**Arabidopsis thaliana Ubiquitin C-terminal hydrolase 13 (UBP13)**

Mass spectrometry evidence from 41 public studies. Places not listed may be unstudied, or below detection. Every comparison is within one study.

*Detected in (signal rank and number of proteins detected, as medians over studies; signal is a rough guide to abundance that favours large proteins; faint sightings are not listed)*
leaf epidermis (Arabidopsis thaliana with Fusarium graminearum) [no. 360 of 3600 (1 study)]
cell suspension culture [no. 460 of 4800 (1 study)]
seed [no. 740 of 7800 (1 study)]
mature pollen [no. 560 of 3700 (1 study)]
dry seed [no. 540 of 2800 (1 study)]
root [no. 1200 of 5700 (6 studies, 820 to 2300)]
leaf epidermis [no. 1100 of 3700 (1 study)]
cultured cells [no. 1200 of 3500 (3 studies, 370 to 1200)]
seedling [no. 1400 of 5200 (10 studies, middle half 890 to 2100)]
whole plant [no. 1400 of 4800 (4 studies, 790 to 7000)]
shoot [no. 1500 of 4400 (5 studies, 1300 to 2100)]
rosette [no. 1500 of 4000 (2 studies, 1300 to 1700)]
leaf [no. 1800 of 3000 (5 studies, 860 to 2200)]

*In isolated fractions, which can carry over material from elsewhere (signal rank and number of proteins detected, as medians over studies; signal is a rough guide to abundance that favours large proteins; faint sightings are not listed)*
cell suspension culture, soluble fraction [no. 880 of 6000 (1 study)]
chloroplasts [no. 910 of 3700 (1 study)]

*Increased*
pNHP1 line vs wild type [leaves of 28-day-old Arabidopsis thaliana plants]: 3.8-fold (n=3)
pNHP2 line vs wild type [leaves of 28-day-old Arabidopsis thaliana plants]: 3.5-fold (n=3)
24 h white light vs 0 h (etiolated) [whole seedlings of Arabidopsis thaliana Col-0 grown 3 days in the dark]: 1.6-fold (n=3)
48 h white light vs 0 h (etiolated) [whole seedlings of Arabidopsis thaliana Col-0 grown 3 days in the dark]: 2.5-fold (n=3)
72 h white light vs 0 h (etiolated) [whole seedlings of Arabidopsis thaliana Col-0 grown 3 days in the dark]: 3.1-fold (n=3)
96 h white light vs 0 h (etiolated) [whole seedlings of Arabidopsis thaliana Col-0 grown 3 days in the dark]: 3.2-fold (n=3)
150 mM NaCl for 2 days vs untreated, in Col-0 [seedlings of Arabidopsis thaliana Col-0]: 2.4-fold (n=3)
carbon starvation vs control with carbon, in atg5 knockout [Arabidopsis thaliana plants]: 1.6-fold (n=4)

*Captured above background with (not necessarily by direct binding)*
BIN2-YFP-TurboID vs YFP-YFP-TurboID proximity labeling [transgenic Arabidopsis thaliana seedlings expressing TurboID fusions, grown 16 days on 14N or 15N medium]: 3.7-fold (n=2)
TML-AP-2μ-linker-GFP pull-down vs Col-0 control pull-down [anti-GFP pull-downs from 5-day-old Arabidopsis thaliana seedlings]: 5-fold (n=3)